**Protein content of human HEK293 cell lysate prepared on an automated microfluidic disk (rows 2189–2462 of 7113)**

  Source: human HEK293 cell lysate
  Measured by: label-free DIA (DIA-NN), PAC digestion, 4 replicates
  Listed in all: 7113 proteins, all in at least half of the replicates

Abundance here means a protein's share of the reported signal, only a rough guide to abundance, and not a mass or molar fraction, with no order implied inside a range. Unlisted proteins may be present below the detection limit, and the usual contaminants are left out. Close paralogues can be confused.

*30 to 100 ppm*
Aladin (AAAS); ATP-binding cassette sub-family D member 3 (ABCD3); Activator of basal transcription 1 (ABT1); AF4/FMR2 family member 4 (AFF4); ATPase family gene 2 protein homolog A (AFG2A); GTP:AMP phosphotransferase AK3, mitochondrial (AK3); A-kinase anchor protein 8-like (AKAP8L); CD166 antigen (ALCAM); Delta-1-pyrroline-5-carboxylate dehydrogenase, mitochondrial (ALDH4A1).
Methylmalonate-semialdehyde/malonate-semialdehyde dehydrogenase [acylating], mitochondrial (ALDH6A1); Rabankyrin-5 (ANKFY1); Ankyrin repeat domain-containing protein 17 (ANKRD17); AP-1 complex subunit sigma-2 (AP1S2); AP-2 complex subunit mu (AP2M1); ADP-ribosylation factor 4 (ARF4); E3 ubiquitin-protein ligase ARIH1 (ARIH1); Armadillo repeat-containing protein 6 (ARMC6); Actin-related protein 2/3 complex subunit 5-like protein (ARPC5L).
Atlastin-3 (ATL3); V-type proton ATPase subunit d 1 (ATP6V0D1); V-type proton ATPase subunit C 1 (ATP6V1C1); BRISC and BRCA1-A complex member 2 (BABAM2); BPTF-associated chromatin complex component 1 (BACC1); Bleomycin hydrolase (BLMH); Calcium/calmodulin-dependent protein kinase type II subunit delta (CAMK2D); F-actin-capping protein subunit alpha-2 (CAPZA2); Histone-arginine methyltransferase CARM1 (CARM1).
Caspase-3 (CASP3); Catalase (CAT); Core-binding factor subunit beta (CBFB); Cyclin-K (CCNK); Cyclin-T1 (CCNT1); CDK5 regulatory subunit-associated protein 3 (CDK5RAP3); Centrosomal protein of 170 kDa (CEP170); Centrin-2 (CETN2); Chromosome alignment-maintaining phosphoprotein 1 (CHAMP1).
Charged multivesicular body protein 1b (CHMP1B); Charged multivesicular body protein 4a (CHMP4A); Chromosome transmission fidelity protein 18 homolog (CHTF18); CDGSH iron-sulfur domain-containing protein 2 (CISD2); Cytoskeleton-associated protein 2 (CKAP2); COX assembly mitochondrial protein 2 homolog (CMC2); Protein CMSS1 (CMSS1); Coilin (COIL); COP9 signalosome complex subunit 6 (COPS6).
Carnitine O-palmitoyltransferase 1, liver isoform (CPT1A); Cyclic AMP-responsive element-binding protein 1 (CREB1); Gamma-crystallin D (CRYGD); Quinone oxidoreductase (CRYZ); Casein kinase I isoform epsilon (CSNK1E); Cysteine and glycine-rich protein 2 (CSRP2); Cleavage stimulation factor subunit 1 (CSTF1); C-terminal-binding protein 1 (CTBP1); Catenin beta-1 (CTNNB1).
Cullin-2 (CUL2); Coxsackievirus and adenovirus receptor (CXADR); CXXC motif containing zinc binding protein (CZIB); Dachshund homolog 1 (DACH1); Probable ATP-dependent RNA helicase DDX41 (DDX41); ATP-dependent RNA helicase DDX54 (DDX54); Probable ATP-dependent RNA helicase DDX56 (DDX56); Derlin-1 (DERL1); ATP-dependent RNA helicase DHX33 (DHX33).
Dimethyladenosine transferase (DIMT1); Disks large homolog 1 (DLG1); DnaJ homolog subfamily C member 11 (DNAJC11); Mitochondrial import inner membrane translocase subunit TIM14 (DNAJC19); Dedicator of cytokinesis protein 7 (DOCK7); D-aminoacyl-tRNA deacylase 1 (DTD1); Enhancer of mRNA-decapping protein 3 (EDC3); Early endosome antigen 1 (EEA1); EF-hand domain-containing protein D2 (EFHD2).
Translation initiation factor eIF2B subunit delta (EIF2B4); ER membrane protein complex subunit 10 (EMC10); ER membrane protein complex subunit 6 (EMC6); Endoplasmic reticulum membrane protein complex subunit 7 (EMC7); E1A-binding protein p400 (EP400); ELKS/Rab6-interacting/CAST family member 1 (ERC1); ESF1 homolog (ESF1); Exocyst complex component 8 (EXOC8); Exosome complex component RRP46 (EXOSC5).
Constitutive coactivator of PPAR-gamma-like protein 1 (FAM120A); F-box/LRR-repeat protein 19 (FBXL19); rRNA-processing protein FCF1 homolog (FCF1); Fermitin family homolog 2 (FERMT2); Forkhead box protein K1 (FOXK1); Glutaryl-CoA dehydrogenase, mitochondrial (GCDH); Gem-associated protein 6 (GEMIN6); GRB10-interacting GYF protein 2 (GIGYF2); Guanine nucleotide-binding protein subunit alpha-11 (GNA11).
Guanine nucleotide-binding protein G(i) subunit alpha-1 (GNAI1); Nucleolar GTP-binding protein 2 (GNL2); Glucosamine-6-phosphate deaminase 1 (GNPDA1); G patch domain-containing protein 4 (GPATCH4); Glycerol-3-phosphate dehydrogenase 1-like protein (GPD1L); General transcription factor 3C polypeptide 2 (GTF3C2); Glycogenin-1 (GYG1); E3 ubiquitin-protein ligase HECTD1 (HECTD1); Hepatocyte growth factor-regulated tyrosine kinase substrate (HGS).
Helicase-like transcription factor (HLTF); Signal peptide peptidase (HM13); High mobility group nucleosome-binding domain-containing protein 3 (HMGN3); Homeobox protein Hox-B9 (HOXB9); Histone PARylation factor 1 (HPF1); Integrator complex subunit 4 (INTS4); Junctional adhesion molecule C (JAM3); Alpha-ketoglutarate dehydrogenase component 4 (KGD4); Kinesin light chain 2 (KLC2).
Kynurenine--oxoglutarate transaminase 3 (KYAT3); Leucine--tRNA ligase, mitochondrial (LARS2); Lysocardiolipin acyltransferase 1 (LCLAT1); LEM domain-containing protein 2 (LEMD2); Lethal(2) giant larvae protein homolog 1 (LLGL1); Lipoma-preferred partner (LPP); Leucine-rich repeat flightless-interacting protein 1 (LRRFIP1); Microtubule-associated protein 1S (MAP1S); Muscleblind-like protein 1 (MBNL1).
Misshapen-like kinase 1 (MINK1); ER membrane protein complex subunit 5 (MMGT1); rRNA methyltransferase 2, mitochondrial (MRM2); Large ribosomal subunit protein uL13m (MRPL13); Large ribosomal subunit protein uL16m (MRPL16); Large ribosomal subunit protein uL24m (MRPL24); Large ribosomal subunit protein bL27m (MRPL27); Large ribosomal subunit protein bL32m (MRPL32); Large ribosomal subunit protein mL48 (MRPL48).
Large ribosomal subunit protein mL49 (MRPL49); Large ribosomal subunit protein mL55 (MRPL55); Small ribosomal subunit protein uS12m (MRPS12); Small ribosomal subunit protein uS15m (MRPS15); Small ribosomal subunit protein mS35 (MRPS35); RNA-binding protein Musashi homolog 1 (MSI1); Mitochondrial carrier homolog 1 (MTCH1); Transcription termination factor 3, mitochondrial (MTERF3); Metaxin-2 (MTX2).
Diphosphomevalonate decarboxylase (MVD); N-alpha-acetyltransferase 20 (NAA20); N-acetyl-D-glucosamine kinase (NAGK); Condensin complex subunit 3 (NCAPG); Neurochondrin (NCDN); Nicastrin (NCSTN); NADH dehydrogenase [ubiquinone] 1 alpha subcomplex assembly factor 4 (NDUFAF4); NADH dehydrogenase [ubiquinone] 1 beta subcomplex subunit 5, mitochondrial (NDUFB5); Adaptin ear-binding coat-associated protein 1 (NECAP1).
Serine/threonine-protein kinase Nek9 (NEK9); NFATC2-interacting protein (NFATC2IP); NFU1 iron-sulfur cluster scaffold homolog, mitochondrial (NFU1); Ninein (NIN); Nucleolar protein 6 (NOL6); Nitric oxide synthase-interacting protein (NOSIP); Ribosome biogenesis protein NSA2 homolog (NSA2); Non-structural maintenance of chromosomes element 4 homolog A (NSMCE4A); Nuclear pore complex protein Nup133 (NUP133).
Nucleoporin Nup43 (NUP43); Prolyl 3-hydroxylase OGFOD1 (OGFOD1); Osteoclast-stimulating factor 1 (OSTF1); p21-activated protein kinase-interacting protein 1 (PAK1IP1); Serine/threonine-protein kinase PAK 4 (PAK4); Lymphokine-activated killer T-cell-originated protein kinase (PBK); Pre-B-cell leukemia transcription factor 2 (PBX2); [Pyruvate dehydrogenase (acetyl-transferring)] kinase isozyme 3, mitochondrial (PDK3); PDZ and LIM domain protein 5 (PDLIM5).
Peroxisomal membrane protein PEX14 (PEX14); 5'-3' exonuclease PLD3 (PLD3); Serine/threonine-protein kinase PLK1 (PLK1); Probable thioesterase PNKD (PNKD); Protein O-glucosyltransferase 3 (POGLUT3); DNA polymerase alpha subunit B (POLA2); DNA polymerase beta (POLB); Polymerase delta-interacting protein 2 (POLDIP2); DNA-directed RNA polymerase II subunit RPB1 (POLR2A).
DNA-directed RNA polymerase II subunit RPB4 (POLR2D); DNA-directed RNA polymerases I, II, and III subunit RPABC4 (POLR2K); DNA-directed RNA polymerase III subunit RPC4 (POLR3D); Liprin-beta-1 (PPFIBP1); Peptidyl-prolyl cis-trans isomerase-like 4 (PPIL4); Protein phosphatase 1 regulatory subunit 7 (PPP1R7); Nuclear inhibitor of protein phosphatase 1 (PPP1R8); Protein phosphatase 3 catalytic subunit alpha (PPP3CA); Serine/threonine-protein phosphatase 6 regulatory subunit 1 (PPP6R1).
Serine/threonine-protein phosphatase 6 regulatory subunit 3 (PPP6R3); DNA primase small subunit (PRIM1); Protein arginine N-methyltransferase 3 (PRMT3); Pre-mRNA-splicing factor 38A (PRPF38A); Protein PRRC1 (PRRC1); PSME3-interacting protein (PSME3IP1); Polypyrimidine tract-binding protein 3 (PTBP3); Serine/threonine-protein phosphatase 2A activator (PTPA); Peptidyl-tRNA hydrolase 2, mitochondrial (PTRH2).
Transcriptional activator protein Pur-alpha (PURA); Periodic tryptophan protein 2 homolog (PWP2); Pyrroline-5-carboxylate reductase 3 (PYCR3); Dihydropteridine reductase (QDPR); Glutaminyl-peptide cyclotransferase-like protein (QPCTL); Retinoblastoma-binding protein 5 (RBBP5); E3 ubiquitin-protein ligase RBBP6 (RBBP6); RNA-binding protein 12B (RBM12B); RNA-binding protein 42 (RBM42).
RNA-binding motif, single-stranded-interacting protein 1 (RBMS1); Reticulocalbin-2 (RCN2); REST corepressor 1 (RCOR1); Protein RER1 (RER1); Rho-related GTP-binding protein RhoC (RHOC); Regulator of microtubule dynamics protein 3 (RMDN3); Ribonuclease H2 subunit A (RNASEH2A); Rho-associated protein kinase 2 (ROCK2); Ribosomal protein S6 kinase alpha-3 (RPS6KA3).
Ribosomal RNA-processing protein 8 (RRP8); Arginine/serine-rich coiled-coil protein 2 (RSRC2); RNA 3'-terminal phosphate cyclase (RTCA); Spliceosome associated factor 3, U4/U6 recycling protein (SART3); SR-related and CTD-associated factor 4 (SCAF4); Lysosome membrane protein 2 (SCARB2); Saccharopine dehydrogenase-like oxidoreductase (SCCPDH); Sec1 family domain-containing protein 1 (SCFD1); Protein SDA1 homolog (SDAD1).
Syntenin-1 (SDCBP); Splicing regulator SDE2 (SDE2); Protein transport protein Sec24B (SEC24B); Selenoprotein H (SELENOH); Selenide, water dikinase 1 (SEPHS1); Sideroflexin-2 (SFXN2); N-sulphoglucosamine sulphohydrolase (SGSH); Sigma non-opioid intracellular receptor 1 (SIGMAR1); Sodium-coupled neutral amino acid symporter 2 (SLC38A2).
High affinity cationic amino acid transporter 1 (SLC7A1); Mothers against decapentaplegic homolog 2 (SMAD2); SWI/SNF complex subunit SMARCC2 (SMARCC2); Spermine synthase (SMS); Synaptosomal-associated protein 47 (SNAP47); Beta-2-syntrophin (SNTB2); Protein Spindly (SPDL1); Spindlin interactor and repressor of chromatin-binding protein (SPINDOC); Serine palmitoyltransferase 1 (SPTLC1).
Proto-oncogene tyrosine-protein kinase Src (SRC); Serine/arginine-rich splicing factor 8 (SRSF8); STAM-binding protein (STAMBP); Succinate--CoA ligase [GDP-forming] subunit beta, mitochondrial (SUCLG2); TBC1 domain family member 10B (TBC1D10B); TBC1 domain family member 15 (TBC1D15); Transcription elongation factor A protein-like 4 (TCEAL4); THO complex subunit 1 (THOC1); THO complex subunit 2 (THOC2).
THO complex subunit 5 (THOC5); Fructose-2,6-bisphosphatase TIGAR (TIGAR); Serine/threonine-protein kinase tousled-like 2 (TLK2); Transmembrane protein 263 (TMEM263); Transmembrane protein 43 (TMEM43); Tropomodulin-3 (TMOD3); TRAF2 and NCK-interacting protein kinase (TNIK); TOX high mobility group box family member 4 (TOX4); tRNA (adenine(58)-N(1))-methyltransferase non-catalytic subunit TRM6 (TRMT6).
TSC22 domain family protein 3 (TSC22D3); Pre-rRNA-processing protein TSR2 homolog (TSR2); Alpha-tocopherol transfer protein-like (TTPAL); Tubulin beta-2A chain (TUBB2A); Thioredoxin reductase 1, cytoplasmic (TXNRD1); UDP-N-acetylhexosamine pyrophosphorylase (UAP1); Regulator of nonsense transcripts 3B (UPF3B); Cytochrome b-c1 complex subunit 6, mitochondrial (UQCRH); Something about silencing protein 10 (UTP3).
Vesicle-associated membrane protein 7 (VAMP7); Vacuolar protein-sorting-associated protein 25 (VPS25); WASH complex subunit 2A (WASHC2A); WD repeat-containing protein 48 (WDR48); ATPase WRNIP1 (WRNIP1); Transcriptional coactivator YAP1 (YAP1); ATP-dependent zinc metalloprotease YME1L1 (YME1L1); Ubiquitin thioesterase OTU1 (YOD1); Zinc finger and BTB domain-containing protein 40 (ZBTB40).
Zinc finger CCCH domain-containing protein 18 (ZC3H18); Zinc finger CCHC domain-containing protein 8 (ZCCHC8); Zinc finger protein 24 (ZNF24); Zinc finger protein 346 (ZNF346).